Title: Gallus gallus TBC1D2B – Rab-GAP TBC domain-containing protein

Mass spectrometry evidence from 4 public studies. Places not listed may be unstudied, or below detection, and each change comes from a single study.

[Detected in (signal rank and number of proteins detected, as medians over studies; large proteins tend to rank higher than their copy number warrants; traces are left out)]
- chondrogenic micromass culture: no. 2900 of 5900 (1 study)
- liver: no. 3200 of 5300 (1 study)
- bursa of Fabricius (Gallus gallus with Reticuloendotheliosis virus): no. 3700 of 5600 (1 study)

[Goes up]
- day 6 vs day 1 of chondrogenic culture, in chondrogenic micromass cultures from chicken embryonic limb bud chondroprogenitor cells: 1.6x (n=3)

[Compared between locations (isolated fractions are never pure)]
- migrasomes (collagen) vs cell body, in Gallus gallus embryo cells: 1.4x higher (n=3)